**PLEOSDRAFT_1077302 Aldo_ket_red domain-containing protein, Pleurotus ostreatus**

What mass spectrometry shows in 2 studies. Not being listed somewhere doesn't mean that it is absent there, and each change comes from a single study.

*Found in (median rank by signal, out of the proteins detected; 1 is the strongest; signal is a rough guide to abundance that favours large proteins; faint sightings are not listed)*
- cultured cells; #950 of 3500 (2 studies, 480 to 1400)

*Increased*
- Pleurotus ostreatus mycelium grown in submerged culture; xylose only vs glucose only as carbon source: 6.1x (n=2)
- Pleurotus ostreatus mycelium grown in submerged culture; 30% glucose/70% xylose vs glucose only as carbon source: 3x (n=2)